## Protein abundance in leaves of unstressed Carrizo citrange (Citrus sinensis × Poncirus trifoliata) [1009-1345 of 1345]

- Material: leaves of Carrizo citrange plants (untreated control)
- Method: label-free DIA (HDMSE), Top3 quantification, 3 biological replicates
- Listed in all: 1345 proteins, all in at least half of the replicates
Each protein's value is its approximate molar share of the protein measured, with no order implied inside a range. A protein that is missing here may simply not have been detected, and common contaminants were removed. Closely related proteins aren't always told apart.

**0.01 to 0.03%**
gene_or_accession	protein_name
ndhJ	NAD(P)H-quinone oxidoreductase subunit J, chloroplastic
NP_001275786.1	Hexokinase
NP_001275812.1	ACC oxidase
NP_001275820.1	pyruvate kinase
NP_001275853.1	fatty acid hydroperoxide lyase
NP_001275858.1	Ethylene-induced esterase
rps14	Small ribosomal subunit protein uS14c
XP_006464413.1	ras-related protein RABD2a
XP_006464541.1	26s proteasome non-atpase regulatory subunit 12 homolog a
XP_006464913.1	Ultraviolet-b receptor uvr8 isoform x4
XP_006465039.1	kunitz trypsin inhibitor 2-like
XP_006465270.1	3-isopropylmalate dehydrogenase 2, chloroplastic-like
XP_006465333.1	26.5 kda heat shock protein, mitochondrial
XP_006465387.1	Cytochrome c oxidase subunit 5b-1, mitochondrial isoform x2
XP_006465645.1	NADH dehydrogenase ubiquinone 1 alpha subcomplex subunit 2-like
XP_006466035.2	Glyoxylate/succinic semialdehyde reductase 2, chloroplastic isoform x2
XP_006466183.1	flavonol synthase/flavanone 3-hydroxylase
XP_006466426.1	Prostamide/prostaglandin f synthase
XP_006466642.1	Patatin-like protein 5
XP_006466826.1	gamma carbonic anhydrase 1, mitochondrial
XP_006467130.1	Thioredoxin reductase ntrb-like
XP_006467493.1	uncharacterized protein At2g34460, chloroplastic
XP_006467836.1	Uncharacterized protein loc102612412
XP_006467937.1	Probable nad(p)h dehydrogenase (quinone) fqr1-like 1 isoform x1
XP_006468636.1	2-alkenal reductase (nadp(+)-dependent)
XP_006468639.1	Beta-hexosaminidase 3
XP_006468696.1	DNA damage-repair/toleration protein DRT100
XP_006469016.1	Phosphoenolpyruvate carboxylase 2
XP_006469264.1	uncharacterized protein LOC102608194
XP_006469402.1	subtilisin-like protease SBT5.3
XP_006469431.1	Long chain acyl-coa synthetase 8
XP_006469469.1	Glucose-6-phosphate 1-dehydrogenase, chloroplastic-like
XP_006469548.1	uncharacterized protein LOC102620682
XP_006469595.2	Protein disulfide isomerase-like 2-3
XP_006469674.1	L-ascorbate oxidase homolog isoform X3
XP_006469913.1	Uncharacterized protein at4g28440
XP_006469964.1	Small heat shock protein, chloroplastic
XP_006470158.1	26s proteasome non-atpase regulatory subunit 2 homolog a
XP_006470214.1	GDSL esterase/lipase At5g14450-like
XP_006470332.1	peroxidase P7-like
XP_006470502.1	Cysteine proteinase inhibitor-like
XP_006470629.1	Sulfite reductase ferredoxin, chloroplastic
XP_006470782.1	Glutathione s-transferase zeta class-like
XP_006471662.1	Probable aldo-keto reductase 1
XP_006472182.1	Gtp-binding protein sar1a
XP_006472269.1	3-oxo-delta(4,5)-steroid 5-beta-reductase-like
XP_006472508.1	protein CutA, chloroplastic isoform X1
XP_006472526.1	Glutathione transferase gst 23-like
XP_006472764.1	lysM domain-containing GPI-anchored protein 1
XP_006472910.1	psbP domain-containing protein 4, chloroplastic isoform X1
XP_006472942.1	uncharacterized protein LOC102623534 isoform X1
XP_006473207.1	tetratricopeptide repeat domain-containing protein PYG7, chloroplastic isoform X2
XP_006473392.1	Serpin-zx-like
XP_006473724.1	Plastocyanin
XP_006473759.1	serine/threonine-protein kinase BSK1
XP_006473995.1	Eukaryotic translation initiation factor 5a
XP_006474216.1	putative glucose-6-phosphate 1-epimerase
XP_006474249.1	Glutaredoxin-c4
XP_006474274.1	RNA-binding KH domain-containing protein PEPPER
XP_006474400.1	bifunctional purple acid phosphatase 26
XP_006474448.1	Aminopeptidase m1
XP_006474461.1	17.7 kDa class II heat shock protein
XP_006474997.1	Grpe protein homolog 2, mitochondrial isoform x3
XP_006475350.1	Leucine-rich repeat extensin-like protein 4
XP_006475645.1	aspartate aminotransferase, cytoplasmic
XP_006475870.1	Methyl-cpg-binding domain-containing protein 11
XP_006476582.1	Tubulin beta chain-like
XP_006476774.1	Carbonic anhydrase 2-like
XP_006476838.1	Cell division cycle protein 48 homolog
XP_006476869.1	60S ribosomal protein L27a-3-like
XP_006477598.1	Eukaryotic translation initiation factor 5a-2
XP_006477835.1	Protein trichome birefringence-like 41
XP_006478210.1	Elongation factor 1-gamma-like isoform x1
XP_006478545.1	2-alkenal reductase (nadp(+)-dependent)-like
XP_006479280.1	60S ribosomal protein L13a-4
XP_006479339.1	4-hydroxy-3-methylbut-2-enyl diphosphate reductase, chloroplastic-like isoform x1
XP_006479515.1	Dolichyl-diphosphooligosaccharide--protein glycosyltransferase subunit 2
XP_006479994.1	uncharacterized protein LOC102612478
XP_006480201.1	3-ketoacyl-CoA thiolase 2, peroxisomal
XP_006480461.1	S-norcoclaurine synthase 2
XP_006480543.1	protein MODIFIER OF SNC1 11
XP_006480586.1	L-ascorbate peroxidase 2, cytosolic
XP_006480674.1	40s ribosomal protein s23
XP_006480750.1	soluble inorganic pyrophosphatase 4
XP_006480914.1	Universal stress protein phos32
XP_006481197.1	Protein fatty acid export 3, chloroplastic
XP_006481988.1	Alpha-l-arabinofuranosidase 1-like
XP_006482080.1	Aspartic proteinase pcs1
XP_006482261.1	Ubiquitin receptor rad23c-like isoform x2
XP_006482427.1	Low quality protein, udp-arabinopyranose mutase 1
XP_006482440.1	auxin transport protein BIG
XP_006482482.1	Ferredoxin-thioredoxin reductase catalytic chain, chloroplastic
XP_006482617.1	expansin-A5
XP_006482906.1	Dna damage-repair/toleration protein drt100-like
XP_006483084.1	eukaryotic translation initiation factor 5A-2
XP_006483225.1	Single-stranded dna-binding protein why1, chloroplastic
XP_006483268.1	glutathione S-transferase U17-like
XP_006483311.1	Cytochrome b-c1 complex subunit 7-2
XP_006484438.1	30s ribosomal protein 3-1, chloroplastic isoform x2
XP_006484457.1	Ubiquitin receptor rad23d-like
XP_006484798.1	Nadh--cytochrome b5 reductase 1
XP_006484849.1	Ribose-phosphate pyrophosphokinase 4
XP_006484982.1	Glutathione s-transferase f9
XP_006485203.1	Protein strictosidine synthase-like 4-like
XP_006485485.1	dnaJ protein homolog
XP_006485566.1	Uncharacterized protein loc102608939
XP_006485696.1	uncharacterized protein LOC102623761 isoform X3
XP_006485787.1	Nadh dehydrogenase ubiquinone 1 beta subcomplex subunit 10-b
XP_006485878.1	serine carboxypeptidase-like 27
XP_006485953.1	50s ribosomal protein l10, chloroplastic
XP_006486062.1	2-oxoglutarate dehydrogenase, mitochondrial-like
XP_006486193.1	Alpha-galactosidase 3 isoform x1
XP_006486223.1	Alpha-soluble nsf attachment protein 2 isoform x1
XP_006486751.1	L-ascorbate peroxidase 3
XP_006486895.1	Serine carboxypeptidase-like 18 isoform x2
XP_006486988.1	Uncharacterized protein loc102627881
XP_006487019.1	cyclase-like protein 2
XP_006487156.1	Ras-related protein rab7
XP_006487264.1	Nadp-dependent d-sorbitol-6-phosphate dehydrogenase-like
XP_006487489.1	Auxin-induced protein pcnt115
XP_006487788.1	pathogenesis-related protein PR-4-like
XP_006488497.1	Anthranilate synthase alpha subunit 2, chloroplastic
XP_006488591.1	Uncharacterized protein loc102615550
XP_006488847.1	Universal stress protein phos32
XP_006488895.1	major allergen Pru ar 1-like isoform X2
XP_006488930.1	Tubulin alpha-1 chain
XP_006488958.1	Probable pyruvate kinase, cytosolic isozyme
XP_006489296.1	Basic 7s globulin-like
XP_006489316.1	Stem-specific protein tsjt1
XP_006489324.1	Peroxiredoxin-2f, mitochondrial
XP_006489377.1	uncharacterized protein LOC102626546
XP_006489494.1	Acylamino-acid-releasing enzyme
XP_006490090.1	21 kda protein
XP_006490094.2	21 kDa protein
XP_006490121.1	Acidic endochitinase-like
XP_006490285.1	Carboxylesterase 1-like
XP_006490393.1	tubulin beta-1 chain
XP_006490404.1	Tripeptidyl-peptidase 2 isoform x2
XP_006490452.1	BAHD acyltransferase DCR
XP_006490631.1	Heat shock protein 83
XP_006490894.1	Arginase 1, mitochondrial
XP_006491363.1	60S acidic ribosomal protein P1-like
XP_006491499.2	Glucan endo-1,3-beta-glucosidase, basic isoform-like
XP_006491647.1	Rhodanese-like domain-containing protein 14, chloroplastic isoform x1
XP_006492188.1	cytochrome P450 77A3-like
XP_006492275.1	Eukaryotic translation initiation factor 3 subunit i
XP_006492380.1	Nitrogen regulatory protein p-ii homolog
XP_006492392.2	Uncharacterized protein loc102621537
XP_006492411.1	Uncharacterized protein loc102626856
XP_006492672.1	Peroxidase 15
XP_006492861.1	probable plastid-lipid-associated protein 13, chloroplastic isoform X2
XP_006493156.1	Cytochrome b5
XP_006493186.1	Small heat shock protein, chloroplastic isoform x1
XP_006493242.1	60s ribosomal protein l7a-1
XP_006493527.1	probable plastid-lipid-associated protein 4, chloroplastic isoform X1
XP_006493767.1	Glyceraldehyde-3-phosphate dehydrogenase gapcp1, chloroplastic
XP_006493956.1	Chloroplastic lipocalin
XP_006494602.1	Peptidyl-prolyl cis-trans isomerase fkbp12
XP_006494826.1	D-3-phosphoglycerate dehydrogenase 2, chloroplastic-like
XP_015380933.1	uncharacterized protein LOC107174493
XP_015381136.1	Low quality protein, heat shock 70 kda protein
XP_015381228.1	Low quality protein, protein dj-1 homolog b-like
XP_015381399.1	gamma-glutamyl hydrolase 1-like isoform X4
XP_015383475.1	beta-glucosidase 44-like
XP_015383823.1	Perakine reductase-like isoform x2
XP_015384065.1	Esterase isoform x1
XP_015384519.1	uncharacterized protein LOC102617951 isoform X2
XP_015385377.1	Geranylgeranyl diphosphate reductase, chloroplastic
XP_015385701.1	alpha-galactosidase-like isoform X2
XP_015386073.1	2-isopropylmalate synthase 1, chloroplastic-like
XP_015387153.1	Leucine-rich repeat protein 1-like
XP_015387416.1	probable inactive purple acid phosphatase 1 isoform X2
XP_015388171.1	Heat shock 70 kda protein 18-like
XP_015388974.1	G-type lectin s-receptor-like serine/threonine-protein kinase at1g34300
XP_024949206.1	Putative 3,4-dihydroxy-2-butanone kinase isoform x3
XP_024952206.1	tetraketide alpha-pyrone reductase 1-like isoform X3
XP_024952550.1	Low quality protein, uridine 5'-monophosphate synthase
XP_024952683.1	ATP sulfurylase 2 isoform X2
XP_024953051.1	Nudix hydrolase 20, chloroplastic-like isoform x2
XP_024953660.1	Gdsl esterase/lipase at5g55050
XP_024955437.1	Uncharacterized protein loc112498572
XP_024957747.1	U2 small nuclear ribonucleoprotein a' isoform x3
XP_024957936.1	dolichyl-diphosphooligosaccharide--protein glycosyltransferase 48 kDa subunit isoform X2
XP_024958058.1	Serine carboxypeptidase-like 51 isoform x3
XP_024958210.1	Low quality protein, glycine-rich protein 2, partial

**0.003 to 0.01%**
id	protein
NP_001275869.1	secretory phospholipase A2 alpha precursor
NP_001275874.1	beta-fructofuranosidase, soluble isoenzyme I-like
NP_001307000.1	Polygalacturonase inhibitor precursor
XP_006464742.1	3-deoxy-manno-octulosonate cytidylyltransferase, mitochondrial
XP_006464806.1	30s ribosomal protein s20, chloroplastic
XP_006465262.1	shikimate O-hydroxycinnamoyltransferase-like
XP_006465345.1	Embryo-specific protein ats3b-like
XP_006465381.1	Monothiol glutaredoxin-s15, mitochondrial
XP_006465765.1	Peptidyl-prolyl cis-trans isomerase cyp22
XP_006466480.1	uncharacterized protein LOC102609334 isoform X1
XP_006466930.1	peptidyl-prolyl cis-trans isomerase Pin1
XP_006467052.2	basic endochitinase
XP_006467061.1	isocitrate dehydrogenase NAD regulatory subunit 1, mitochondrial
XP_006467415.1	L-ascorbate oxidase homolog
XP_006467438.1	peroxidase 42
XP_006468946.1	probable xyloglucan endotransglucosylase/hydrolase protein 5
XP_006468997.1	phospholipase A1-IIdelta
XP_006469144.1	Universal stress protein phos34
XP_006469171.1	serine carboxypeptidase-like 50
XP_006469242.1	1-aminocyclopropane-1-carboxylate oxidase homolog 4-like
XP_006469305.2	Isoflavone reductase homolog pcber-like
XP_006469367.1	ribonuclease 2
XP_006469436.1	Acetyl-coa acetyltransferase, cytosolic 1
XP_006469590.1	GDSL esterase/lipase At2g04570-like
XP_006469891.1	Adp,atp carrier protein 3, mitochondrial
XP_006470046.1	30S ribosomal protein S21, chloroplastic
XP_006470213.1	GDSL esterase/lipase At5g14450
XP_006470616.1	chaperonin-like RbcX protein 2, chloroplastic
XP_006471142.1	heat shock 70 kDa protein, mitochondrial
XP_006471654.1	Probable aldo-keto reductase 1 isoform x3
XP_006471655.1	probable aldo-keto reductase 1 isoform X4
XP_006471656.1	Probable aldo-keto reductase 1 isoform x6
XP_006471658.1	Probable aldo-keto reductase 1 isoform x2
XP_006471671.1	uncharacterized protein LOC102613829
XP_006471703.1	perakine reductase-like
XP_006471747.1	Bifunctional l-3-cyanoalanine synthase/cysteine synthase d2 isoform x2
XP_006472018.1	mannosylglycoprotein endo-beta-mannosidase isoform X2
XP_006472141.1	ricin B-like lectin EULS3
XP_006473069.1	thioredoxin Y1, chloroplastic
XP_006473327.1	alpha-amylase
XP_006473574.1	thioredoxin H1
XP_006473752.1	Dehydrin isoform x1
XP_006474032.1	serine carboxypeptidase II-2
XP_006474046.1	V-type proton ATPase subunit D
XP_006474556.1	probable pectinesterase/pectinesterase inhibitor 12
XP_006474686.1	3-oxoacyl-acyl-carrier-protein synthase II, chloroplastic-like
XP_006474706.1	ubiquinone biosynthesis protein COQ9-B, mitochondrial
XP_006474836.1	heterogeneous nuclear ribonucleoprotein A3
XP_006474961.1	40S ribosomal protein S8-like
XP_006475148.1	uncharacterized protein LOC102609098
XP_006475360.1	ATP-dependent 6-phosphofructokinase 3-like
XP_006476150.1	Burp domain protein rd22
XP_006476240.1	60s ribosomal protein l9
XP_006476506.1	probable polygalacturonase
XP_006476827.1	heme-binding protein 2-like
XP_006477036.1	ras-related protein RABA3-like
XP_006477269.1	primary amine oxidase-like
XP_006477900.1	caffeic acid 3-O-methyltransferase-like
XP_006477942.1	persulfide dioxygenase ETHE1 homolog, mitochondrial
XP_006478222.1	Caffeic acid 3-o-methyltransferase-like isoform x1
XP_006478285.1	22.0 kDa heat shock protein
XP_006478524.1	60S ribosomal protein L24
XP_006478744.1	Hydroxyacylglutathione hydrolase 2, mitochondrial
XP_006479093.1	Nadph-dependent aldehyde reductase-like protein, chloroplastic
XP_006479309.1	uncharacterized protein At4g13200, chloroplastic
XP_006479398.1	protein DMR6-LIKE OXYGENASE 2-like
XP_006480613.1	fasciclin-like arabinogalactan protein 11
XP_006480749.1	Ras-related protein rabe1c
XP_006481080.1	uncharacterized protein LOC102620461
XP_006481515.1	secoisolariciresinol dehydrogenase-like isoform X2
XP_006481516.1	Secoisolariciresinol dehydrogenase-like
XP_006481517.1	momilactone A synthase-like
XP_006481585.1	NDR1/HIN1-like protein 1
XP_006481856.1	40S ribosomal protein S5-like
XP_006481937.1	Protein dj-1 homolog d isoform x2
XP_006482435.1	uncharacterized protein LOC102616311 isoform X2
XP_006482997.1	Annexin d4
XP_006483459.1	Chaperone protein clpb4, mitochondrial
XP_006484020.1	small heat shock protein, chloroplastic-like
XP_006484169.1	uncharacterized protein LOC102625835 isoform X2
XP_006484187.1	14-3-3-like protein GF14 iota isoform X3
XP_006484524.1	probable mediator of RNA polymerase II transcription subunit 36b
XP_006484686.1	protein CDI
XP_006484805.1	peptidyl-prolyl cis-trans isomerase FKBP15-1
XP_006485063.1	uncharacterized protein LOC102618549
XP_006485192.1	ferredoxin, root R-B1-like
XP_006485767.1	actin-related protein 4 isoform X1
XP_006486082.1	Udp-glucuronic acid decarboxylase 6-like
XP_006486450.1	18.1 kda class i heat shock protein-like
XP_006486648.1	expansin-like A1
XP_006486883.1	probable zinc metallopeptidase EGY3, chloroplastic
XP_006486897.1	Serine carboxypeptidase-like 17
XP_006487208.1	Isoflavone reductase homolog pcber-like
XP_006487557.1	glycine--tRNA ligase, mitochondrial 1-like
XP_006487793.1	pathogenesis-related protein PR-4A
XP_006487844.1	Dnaj protein homolog anj1
XP_006487996.1	pheophorbide a oxygenase, chloroplastic
XP_006488212.1	Enoyl-acyl-carrier-protein reductase, mitochondrial
XP_006488227.1	chitinase 2-like
XP_006488286.1	UDP-glucuronic acid decarboxylase 6
XP_006488326.1	outer envelope pore protein 16, chloroplastic
XP_006488422.1	17.3 kda class i heat shock protein-like
XP_006488439.1	tubulin beta-2 chain
XP_006488483.1	uncharacterized protein LOC102611033
XP_006488570.1	cinnamoyl-CoA reductase 1
XP_006489069.1	translationally-controlled tumor protein homolog
XP_006489158.1	uncharacterized protein LOC102613116 isoform X2
XP_006489309.1	Basic 7s globulin-like
XP_006489581.2	basic 7S globulin-like
XP_006490014.1	ervatamin-B-like
XP_006490290.1	probable fructokinase-7
XP_006490382.2	Low-temperature-induced 65 kda protein
XP_006490405.1	pectin acetylesterase 9
XP_006490513.1	uncharacterized protein LOC102620871
XP_006490754.1	histone H1-like
XP_006490787.1	Aldose 1-epimerase isoform x1
XP_006491136.1	uncharacterized protein LOC102608684
XP_006491191.1	uncharacterized protein LOC102623123
XP_006492024.1	ATP synthase subunit epsilon, mitochondrial
XP_006492787.1	uncharacterized protein LOC102628405 isoform X1
XP_006493166.1	probable 6-phosphogluconolactonase 4, chloroplastic
XP_006493443.1	ribulose bisphosphate carboxylase/oxygenase activase, chloroplastic isoform X1
XP_006493590.1	uracil phosphoribosyltransferase isoform X1
XP_006493693.1	uncharacterized protein LOC102610669 isoform X2
XP_006493775.2	2-dehydro-3-deoxyphosphooctonate aldolase
XP_006494043.1	stearoyl-acyl-carrier-protein 9-desaturase, chloroplastic
XP_006494274.1	linoleate 13S-lipoxygenase 2-1, chloroplastic
XP_006494578.1	Caffeic acid 3-o-methyltransferase-like
XP_006494848.1	homogentisate 1,2-dioxygenase
XP_015383106.1	Glyceraldehyde-3-phosphate dehydrogenase, cytosolic-like
XP_015383816.1	reticulon-4-interacting protein 1, mitochondrial isoform X3
XP_015387503.1	ATP-dependent Clp protease proteolytic subunit 2, mitochondrial
XP_015388708.1	uncharacterized protein LOC102617996 isoform X3
XP_024949340.1	Probable plastid-lipid-associated protein 4, chloroplastic isoform x2
XP_024949378.1	protein DJ-1 homolog B-like
XP_024950676.1	Rhodanese-like/ppic domain-containing protein 12, chloroplastic isoform x2
XP_024952734.1	Probable aldo-keto reductase 1 isoform x1
XP_024952735.1	probable aldo-keto reductase 1 isoform X2
XP_024953233.1	uncharacterized protein LOC102611970 isoform X2
XP_024955156.1	protein HOTHEAD-like isoform X2
XP_024956554.1	Caffeic acid 3-o-methyltransferase-like, partial
XP_024957436.1	glucose-1-phosphate adenylyltransferase large subunit 1-like isoform X2
XP_024957621.1	Chromatin remodeling protein shl isoform x2
XP_024958666.1	S-adenosylmethionine synthase

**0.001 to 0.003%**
gene_or_accession	name
XP_006464573.1	monooxygenase 2-like
XP_006469732.1	beta-amylase
XP_006485043.1	superoxide dismutase Fe, chloroplastic-like isoform X2
XP_006487422.1	peptidyl-prolyl cis-trans isomerase 1
XP_006488270.1	17.4 kDa class I heat shock protein-like
XP_006488426.1	18.2 kDa class I heat shock protein
XP_006490176.1	inhibitor of trypsin and hageman factor-like
XP_024956803.1	peptidyl-prolyl cis-trans isomerase CYP19-4-like isoform X5